XP_005660979.1 (26S protease regulatory subunit 6A isoform X2), Sus scrofa

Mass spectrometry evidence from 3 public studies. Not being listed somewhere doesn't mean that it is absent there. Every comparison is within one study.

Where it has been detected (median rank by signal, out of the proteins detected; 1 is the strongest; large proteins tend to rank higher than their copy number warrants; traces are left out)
• heart	rank 600 of 1700 (1 study)
• skeletal muscle	rank 650 of 1800 (2 studies, 640 to 660)
• muscle satellite cells	rank 810 of 2700 (1 study)
• skeletal muscle (thigh)	rank 730 of 1700 (1 study)
• skeletal muscle (upper arm)	rank 720 of 1600 (1 study)
• triceps brachii muscle	rank 580 of 950 (1 study)
• biceps femoris muscle	rank 610 of 910 (1 study)